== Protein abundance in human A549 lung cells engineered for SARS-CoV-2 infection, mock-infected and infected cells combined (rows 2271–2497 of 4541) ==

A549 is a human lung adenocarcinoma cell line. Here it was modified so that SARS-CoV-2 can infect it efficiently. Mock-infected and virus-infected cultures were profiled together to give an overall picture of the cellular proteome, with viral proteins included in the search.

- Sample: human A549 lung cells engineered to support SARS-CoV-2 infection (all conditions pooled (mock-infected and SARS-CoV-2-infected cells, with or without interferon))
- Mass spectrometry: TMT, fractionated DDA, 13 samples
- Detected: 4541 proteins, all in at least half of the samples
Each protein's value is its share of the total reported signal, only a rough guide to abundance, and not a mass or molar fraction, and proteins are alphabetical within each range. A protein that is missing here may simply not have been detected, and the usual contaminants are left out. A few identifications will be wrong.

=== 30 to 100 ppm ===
{"symbol": "AAAS", "protein name": "Aladin"}
{"symbol": "AASDHPPT", "protein name": "L-aminoadipate-semialdehyde dehydrogenase-phosphopantetheinyl transferase"}
{"symbol": "ABR", "protein name": "Active breakpoint cluster region-related protein"}
{"symbol": "ACBD3", "protein name": "Golgi resident protein GCP60"}
{"symbol": "ACSF2", "protein name": "Medium-chain acyl-CoA ligase ACSF2, mitochondrial"}
{"symbol": "ACSL4", "protein name": "Long-chain-fatty-acid--CoA ligase 4"}
{"symbol": "ACTR10", "protein name": "Actin-related protein 10"}
{"symbol": "ADA", "protein name": "Adenosine deaminase"}
{"symbol": "ADISSP", "protein name": "Adipose-secreted signaling protein"}
{"symbol": "AGFG1", "protein name": "Arf-GAP domain and FG repeat-containing protein 1"}
{"symbol": "AK6", "protein name": "Adenylate kinase isoenzyme 6"}
{"symbol": "AKAP1", "protein name": "A-kinase anchor protein 1, mitochondrial"}
{"symbol": "AKAP8L", "protein name": "A-kinase anchor protein 8-like"}
{"symbol": "ALDH5A1", "protein name": "Succinate-semialdehyde dehydrogenase, mitochondrial"}
{"symbol": "AMPD2", "protein name": "AMP deaminase 2"}
{"symbol": "AP3S1", "protein name": "AP-3 complex subunit sigma-1"}
{"symbol": "AQR", "protein name": "RNA helicase aquarius"}
{"symbol": "ARFGAP2", "protein name": "ADP-ribosylation factor GTPase-activating protein 2"}
{"symbol": "ARGLU1", "protein name": "Arginine and glutamate-rich protein 1"}
{"symbol": "ARHGEF10", "protein name": "Rho guanine nucleotide exchange factor 10"}
{"symbol": "ASCC3", "protein name": "Activating signal cointegrator 1 complex subunit 3"}
{"symbol": "ASS1", "protein name": "Argininosuccinate synthase"}
{"symbol": "ATL3", "protein name": "Atlastin-3"}
{"symbol": "BACC1", "protein name": "BPTF-associated chromatin complex component 1"}
{"symbol": "BAZ1A", "protein name": "Bromodomain adjacent to zinc finger domain protein 1A"}
{"symbol": "BIN3", "protein name": "Bridging integrator 3"}
{"symbol": "BOD1L1", "protein name": "Biorientation of chromosomes in cell division protein 1-like 1"}
{"symbol": "BRD3", "protein name": "Bromodomain-containing protein 3"}
{"symbol": "CAB39", "protein name": "Calcium-binding protein 39"}
{"symbol": "CALB2", "protein name": "Calretinin"}
{"symbol": "CARM1", "protein name": "Histone-arginine methyltransferase CARM1"}
{"symbol": "CAVIN3", "protein name": "Caveolae-associated protein 3"}
{"symbol": "CC2D1A", "protein name": "Coiled-coil and C2 domain-containing protein 1A"}
{"symbol": "CCDC25", "protein name": "Coiled-coil domain-containing protein 25"}
{"symbol": "CCDC97", "protein name": "Coiled-coil domain-containing protein 97"}
{"symbol": "CEACAM5", "protein name": "Cell adhesion molecule CEACAM5"}
{"symbol": "CFDP1", "protein name": "Craniofacial development protein 1"}
{"symbol": "CIAO2B", "protein name": "Cytosolic iron-sulfur assembly component 2B"}
{"symbol": "CISD1", "protein name": "CDGSH iron-sulfur domain-containing protein 1"}
{"symbol": "CLPP", "protein name": "ATP-dependent Clp protease proteolytic subunit, mitochondrial"}
{"symbol": "CMC1", "protein name": "COX assembly mitochondrial protein homolog"}
{"symbol": "COA4", "protein name": "Cytochrome c oxidase assembly factor 4 homolog, mitochondrial"}
{"symbol": "COASY", "protein name": "Bifunctional coenzyme A synthase"}
{"symbol": "CPD", "protein name": "Carboxypeptidase D"}
{"symbol": "CPNE2", "protein name": "Copine-2"}
{"symbol": "CTSZ", "protein name": "Cathepsin Z"}
{"symbol": "CTTNBP2NL", "protein name": "CTTNBP2 N-terminal-like protein"}
{"symbol": "CWC27", "protein name": "Spliceosome-associated protein CWC27 homolog"}
{"symbol": "CWF19L1", "protein name": "CWF19-like protein 1"}
{"symbol": "CYB5A", "protein name": "Cytochrome b5"}
{"symbol": "CYP51A1", "protein name": "Lanosterol 14-alpha demethylase"}
{"symbol": "DHRS4", "protein name": "Dehydrogenase/reductase SDR family member 4"}
{"symbol": "DLG1", "protein name": "Disks large homolog 1"}
{"symbol": "DNAAF10", "protein name": "Dynein axonemal assembly factor 10"}
{"symbol": "DR1", "protein name": "Protein Dr1"}
{"symbol": "ECHDC1", "protein name": "Ethylmalonyl-CoA decarboxylase"}
{"symbol": "EHHADH", "protein name": "Peroxisomal bifunctional enzyme"}
{"symbol": "EIF2B4", "protein name": "Translation initiation factor eIF2B subunit delta"}
{"symbol": "EIF4G3", "protein name": "Eukaryotic translation initiation factor 4 gamma 3"}
{"symbol": "ELMO2", "protein name": "Engulfment and cell motility protein 2"}
{"symbol": "EMSY", "protein name": "BRCA2-interacting transcriptional repressor EMSY"}
{"symbol": "ENY2", "protein name": "Transcription and mRNA export factor ENY2"}
{"symbol": "ERVK3-1", "protein name": "Endogenous retrovirus group K3 member 1"}
{"symbol": "EXOSC5", "protein name": "Exosome complex component RRP46"}
{"symbol": "EXOSC9", "protein name": "Exosome complex component RRP45"}
{"symbol": "FADS2", "protein name": "Acyl-CoA 6-desaturase"}
{"symbol": "FAM114A2", "protein name": "Protein FAM114A2"}
{"symbol": "FDFT1", "protein name": "Squalene synthase"}
{"symbol": "GALM", "protein name": "Galactose mutarotase"}
{"symbol": "GAPVD1", "protein name": "GTPase-activating protein and VPS9 domain-containing protein 1"}
{"symbol": "GFM2", "protein name": "Ribosome-releasing factor 2, mitochondrial"}
{"symbol": "GGH", "protein name": "Gamma-glutamyl hydrolase"}
{"symbol": "GIT2", "protein name": "ARF GTPase-activating protein GIT2"}
{"symbol": "GNG5", "protein name": "Guanine nucleotide-binding protein G(I)/G(S)/G(O) subunit gamma-5"}
{"symbol": "GNL3L", "protein name": "Guanine nucleotide-binding protein-like 3-like protein"}
{"symbol": "GOLIM4", "protein name": "Golgi integral membrane protein 4"}
{"symbol": "HARS2", "protein name": "Histidine--tRNA ligase, mitochondrial"}
{"symbol": "HEATR1", "protein name": "HEAT repeat-containing protein 1"}
{"symbol": "HELLS", "protein name": "Lymphoid-specific helicase"}
{"symbol": "HLTF", "protein name": "Helicase-like transcription factor"}
{"symbol": "HMGN3", "protein name": "High mobility group nucleosome-binding domain-containing protein 3"}
{"symbol": "ICAM1", "protein name": "Intercellular adhesion molecule 1"}
{"symbol": "IKBKG", "protein name": "NF-kappa-B essential modulator"}
{"symbol": "IRF2BP2", "protein name": "Interferon regulatory factor 2-binding protein 2"}
{"symbol": "ISCA2", "protein name": "Iron-sulfur cluster assembly 2 homolog, mitochondrial"}
{"symbol": "IWS1", "protein name": "Protein IWS1 homolog"}
{"symbol": "KGD4", "protein name": "Alpha-ketoglutarate dehydrogenase component 4"}
{"symbol": "KIF1C", "protein name": "Kinesin-like protein KIF1C"}
{"symbol": "KIFBP", "protein name": "KIF-binding protein"}
{"symbol": "KNOP1", "protein name": "Lysine-rich nucleolar protein 1"}
{"symbol": "LGALS3BP", "protein name": "Galectin-3-binding protein"}
{"symbol": "LRBA", "protein name": "Lipopolysaccharide-responsive and beige-like anchor protein"}
{"symbol": "LRRC40", "protein name": "Leucine-rich repeat-containing protein 40"}
{"symbol": "LSG1", "protein name": "Large subunit GTPase 1 homolog"}
{"symbol": "LSM4", "protein name": "U6 snRNA-associated Sm-like protein LSm4"}
{"symbol": "LYN", "protein name": "Tyrosine-protein kinase Lyn"}
{"symbol": "MARCKSL1", "protein name": "MARCKS-related protein"}
{"symbol": "MEMO1", "protein name": "Protein MEMO1"}
{"symbol": "MFGE8", "protein name": "Lactadherin"}
{"symbol": "MIF", "protein name": "Macrophage migration inhibitory factor"}
{"symbol": "MINPP1", "protein name": "Multiple inositol polyphosphate phosphatase 1"}
{"symbol": "MIX23", "protein name": "Protein MIX23"}
{"symbol": "MOGS", "protein name": "Mannosyl-oligosaccharide glucosidase"}
{"symbol": "MRM1", "protein name": "rRNA methyltransferase 1, mitochondrial"}
{"symbol": "MRM3", "protein name": "rRNA methyltransferase 3, mitochondrial"}
{"symbol": "MRPL10", "protein name": "Large ribosomal subunit protein uL10m"}
{"symbol": "MRPL17", "protein name": "Large ribosomal subunit protein bL17m"}
{"symbol": "MRPL18", "protein name": "Large ribosomal subunit protein uL18m"}
{"symbol": "MRPL21", "protein name": "Large ribosomal subunit protein bL21m"}
{"symbol": "MRPL23", "protein name": "Large ribosomal subunit protein uL23m"}
{"symbol": "MRPL28", "protein name": "Large ribosomal subunit protein bL28m"}
{"symbol": "MRPL38", "protein name": "Large ribosomal subunit protein mL38"}
{"symbol": "MRPL55", "protein name": "Large ribosomal subunit protein mL55"}
{"symbol": "MRPS15", "protein name": "Small ribosomal subunit protein uS15m"}
{"symbol": "MRPS16", "protein name": "Small ribosomal subunit protein bS16m"}
{"symbol": "MRPS18A", "protein name": "Large ribosomal subunit protein mL66"}
{"symbol": "MRPS2", "protein name": "Small ribosomal subunit protein uS2m"}
{"symbol": "MRPS21", "protein name": "Small ribosomal subunit protein bS21m"}
{"symbol": "MRPS26", "protein name": "Small ribosomal subunit protein mS26"}
{"symbol": "MRPS27", "protein name": "Small ribosomal subunit protein mS27"}
{"symbol": "MT-CO2", "protein name": "Cytochrome c oxidase subunit 2"}
{"symbol": "MTCH2", "protein name": "Mitochondrial carrier homolog 2"}
{"symbol": "MTX2", "protein name": "Metaxin-2"}
{"symbol": "MVD", "protein name": "Diphosphomevalonate decarboxylase"}
{"symbol": "MYL1/MYL3", "protein name": "Myosin light chain 1/3, skeletal muscle isoform"}
{"symbol": "NCLN", "protein name": "BOS complex subunit NCLN"}
{"symbol": "NDUFA12", "protein name": "NADH dehydrogenase [ubiquinone] 1 alpha subcomplex subunit 12"}
{"symbol": "NDUFB1", "protein name": "NADH dehydrogenase [ubiquinone] 1 beta subcomplex subunit 1"}
{"symbol": "NDUFB6", "protein name": "NADH dehydrogenase [ubiquinone] 1 beta subcomplex subunit 6"}
{"symbol": "NEDD4", "protein name": "E3 ubiquitin-protein ligase NEDD4"}
{"symbol": "NELFE", "protein name": "Negative elongation factor E"}
{"symbol": "NFS1", "protein name": "Cysteine desulfurase"}
{"symbol": "NFYB", "protein name": "Nuclear transcription factor Y subunit beta"}
{"symbol": "NLE1", "protein name": "Notchless protein homolog 1"}
{"symbol": "NOL9", "protein name": "Polynucleotide 5'-hydroxyl-kinase NOL9"}
{"symbol": "NOP9", "protein name": "Nucleolar protein 9"}
{"symbol": "NRBP1", "protein name": "Nuclear receptor-binding protein"}
{"symbol": "NTMT1", "protein name": "N-terminal Xaa-Pro-Lys N-methyltransferase 1"}
{"symbol": "NUDCD3", "protein name": "NudC domain-containing protein 3"}
{"symbol": "NUMB", "protein name": "Protein numb homolog"}
{"symbol": "NXF1", "protein name": "Nuclear RNA export factor 1"}
{"symbol": "OSBPL8", "protein name": "Oxysterol-binding protein-related protein 8"}
{"symbol": "OXSM", "protein name": "3-oxoacyl-[acyl-carrier-protein] synthase, mitochondrial"}
{"symbol": "PACS1", "protein name": "Phosphofurin acidic cluster sorting protein 1"}
{"symbol": "PAK1IP1", "protein name": "p21-activated protein kinase-interacting protein 1"}
{"symbol": "PAK4", "protein name": "Serine/threonine-protein kinase PAK 4"}
{"symbol": "PELP1", "protein name": "Proline-, glutamic acid- and leucine-rich protein 1"}
{"symbol": "PFKL", "protein name": "ATP-dependent 6-phosphofructokinase, liver type"}
{"symbol": "PGRMC2", "protein name": "Membrane-associated progesterone receptor component 2"}
{"symbol": "PIH1D1", "protein name": "PIH1 domain-containing protein 1"}
{"symbol": "PLPBP", "protein name": "Pyridoxal phosphate homeostasis protein"}
{"symbol": "POLA1", "protein name": "DNA polymerase alpha catalytic subunit"}
{"symbol": "POLDIP2", "protein name": "Polymerase delta-interacting protein 2"}
{"symbol": "POLE3", "protein name": "DNA polymerase epsilon subunit 3"}
{"symbol": "POLR1G", "protein name": "DNA-directed RNA polymerase I subunit RPA34"}
{"symbol": "PPCS", "protein name": "Phosphopantothenate--cysteine ligase"}
{"symbol": "PPFIBP1", "protein name": "Liprin-beta-1"}
{"symbol": "PPIL4", "protein name": "Peptidyl-prolyl cis-trans isomerase-like 4"}
{"symbol": "PPP1R10", "protein name": "Serine/threonine-protein phosphatase 1 regulatory subunit 10"}
{"symbol": "PPP2R5E", "protein name": "Serine/threonine-protein phosphatase 2A 56 kDa regulatory subunit epsilon isoform"}
{"symbol": "PPP6C", "protein name": "Serine/threonine-protein phosphatase 6 catalytic subunit"}
{"symbol": "PRKRA", "protein name": "Interferon-inducible double-stranded RNA-dependent protein kinase activator A"}
{"symbol": "PTCD1", "protein name": "Pentatricopeptide repeat-containing protein 1, mitochondrial"}
{"symbol": "PTPN1", "protein name": "Tyrosine-protein phosphatase non-receptor type 1"}
{"symbol": "PTPN23", "protein name": "Tyrosine-protein phosphatase non-receptor type 23"}
{"symbol": "PVR", "protein name": "Poliovirus receptor"}
{"symbol": "QSOX2", "protein name": "Sulfhydryl oxidase 2"}
{"symbol": "RABL6", "protein name": "Rab-like protein 6"}
{"symbol": "RALA", "protein name": "Ras-related protein Ral-A"}
{"symbol": "RBBP6", "protein name": "E3 ubiquitin-protein ligase RBBP6"}
{"symbol": "REPS1", "protein name": "RalBP1-associated Eps domain-containing protein 1"}
{"symbol": "REXO4", "protein name": "RNA exonuclease 4"}
{"symbol": "RHPN2", "protein name": "Rhophilin-2"}
{"symbol": "RIC8A", "protein name": "Chaperone Ric-8A"}
{"symbol": "RNF40", "protein name": "E3 ubiquitin-protein ligase BRE1B"}
{"symbol": "RPF2", "protein name": "Ribosome production factor 2 homolog"}
{"symbol": "RRP8", "protein name": "Ribosomal RNA-processing protein 8"}
{"symbol": "SAP30BP", "protein name": "SAP30-binding protein"}
{"symbol": "SCAF1", "protein name": "Splicing factor, arginine/serine-rich 19"}
{"symbol": "SDF2", "protein name": "Stromal cell-derived factor 2"}
{"symbol": "SEC61B", "protein name": "Protein transport protein Sec61 subunit beta"}
{"symbol": "SEH1L", "protein name": "Nucleoporin SEH1"}
{"symbol": "SH3GLB1", "protein name": "Endophilin-B1"}
{"symbol": "SH3GLB2", "protein name": "Endophilin-B2"}
{"symbol": "SLC27A2", "protein name": "Long-chain fatty acid transport protein 2"}
{"symbol": "SLFN11", "protein name": "Schlafen family member 11"}
{"symbol": "SMARCB1", "protein name": "SWI/SNF-related matrix-associated actin-dependent regulator of chromatin subfamily B member 1"}
{"symbol": "SNAP29", "protein name": "Synaptosomal-associated protein 29"}
{"symbol": "SPAG7", "protein name": "Sperm-associated antigen 7"}
{"symbol": "SRPRA", "protein name": "Signal recognition particle receptor subunit alpha"}
{"symbol": "STX4", "protein name": "Syntaxin-4"}
{"symbol": "SUPT4H1", "protein name": "Transcription elongation factor SPT4"}
{"symbol": "SVIL", "protein name": "Supervillin"}
{"symbol": "SYNJ2BP", "protein name": "Synaptojanin-2-binding protein"}
{"symbol": "SYNM", "protein name": "Synemin"}
{"symbol": "SYNRG", "protein name": "Synergin gamma"}
{"symbol": "TBC1D15", "protein name": "TBC1 domain family member 15"}
{"symbol": "TFCP2", "protein name": "Alpha-globin transcription factor CP2"}
{"symbol": "TFPI2", "protein name": "Tissue factor pathway inhibitor 2"}
{"symbol": "THOC3", "protein name": "THO complex subunit 3"}
{"symbol": "TIPRL", "protein name": "TIP41-like protein"}
{"symbol": "TM9SF3", "protein name": "Transmembrane 9 superfamily member 3"}
{"symbol": "TMA7/TMA7B", "protein name": "Translation machinery-associated protein 7"}
{"symbol": "TMED2", "protein name": "Transmembrane emp24 domain-containing protein 2"}
{"symbol": "TMEM214", "protein name": "Transmembrane protein 214"}
{"symbol": "TRADD", "protein name": "Tumor necrosis factor receptor type 1-associated DEATH domain protein"}
{"symbol": "TRIM33", "protein name": "E3 ubiquitin-protein ligase TRIM33"}
{"symbol": "TRUB1", "protein name": "Pseudouridylate synthase TRUB1"}
{"symbol": "UBE2C", "protein name": "Ubiquitin-conjugating enzyme E2 C"}
{"symbol": "UBE2L6", "protein name": "Ubiquitin/ISG15-conjugating enzyme E2 L6"}
{"symbol": "UBE2T", "protein name": "Ubiquitin-conjugating enzyme E2 T"}
{"symbol": "UBR5", "protein name": "E3 ubiquitin-protein ligase UBR5"}
{"symbol": "UBXN4", "protein name": "UBX domain-containing protein 4"}
{"symbol": "UCK2", "protein name": "Uridine-cytidine kinase 2"}
{"symbol": "USP39", "protein name": "Ubiquitin carboxyl-terminal hydrolase 39"}
{"symbol": "USP47", "protein name": "Ubiquitin carboxyl-terminal hydrolase 47"}
{"symbol": "VAMP3", "protein name": "Vesicle-associated membrane protein 3"}
{"symbol": "VIPAS39", "protein name": "Spermatogenesis-defective protein 39 homolog"}
{"symbol": "VPS28", "protein name": "Vacuolar protein sorting-associated protein 28 homolog"}
{"symbol": "WASH3P/WASH2P/WASHC1", "protein name": "Putative WAS protein family homolog 3"}
{"symbol": "WDR46", "protein name": "WD repeat-containing protein 46"}
{"symbol": "WDR74", "protein name": "WD repeat-containing protein 74"}
{"symbol": "WTAP", "protein name": "Pre-mRNA-splicing regulator WTAP"}
{"symbol": "YY1", "protein name": "Transcriptional repressor protein YY1"}
{"symbol": "ZMPSTE24", "protein name": "CAAX prenyl protease 1 homolog"}
{"symbol": "ZNF598", "protein name": "E3 ubiquitin-protein ligase ZNF598"}
{"symbol": "ZNF787", "protein name": "Zinc finger protein 787"}